## Cardiac phosphoproteome of ErbB2 knock-in versus wild-type mice

Phosphopeptides were enriched with titanium dioxide from whole hearts of 15-week-old male FVB mice and quantified label-free. In the ErbB2 knock-in line, an ErbB2 cDNA is placed in the endogenous locus, which reduces ErbB2 expression. ErbB2 (HER2) is a receptor tyrosine kinase that supports cardiomyocyte survival through neuregulin signalling, and its loss or blockade can cause cardiomyopathy.

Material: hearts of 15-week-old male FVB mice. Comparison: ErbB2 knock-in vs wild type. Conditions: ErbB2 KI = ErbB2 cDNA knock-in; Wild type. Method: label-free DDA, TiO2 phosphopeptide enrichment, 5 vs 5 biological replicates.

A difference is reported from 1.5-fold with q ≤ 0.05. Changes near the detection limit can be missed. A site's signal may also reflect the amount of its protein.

Of 983 phosphorylation sites tested, none was higher and 4 lower in “ErbB2 KI” than in “Wild type”.

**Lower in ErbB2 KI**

| gene | residue | protein id | fold | replicates agreeing |
| --- | --- | --- | --- | --- |
| Eif4g1 | S1597 | Q6NZJ6 | 66× | 2/2 |
| Tra2b | S95 and/or S97 and/or S99 | P62996 | 11× | 3/3 |
| Ttn | S33875 | A2ASS6 | 2.4× | 5/5 |
| Ttn | S33880 | A2ASS6 | 2.4× | 5/5 |

The strongest drop is at eIF4G1 S1597, together with a site cluster on Tra2b and two sites near the C-terminus of titin. Phosphosite levels were not normalized to the abundance of the parent proteins, so some shifts may reflect protein amount.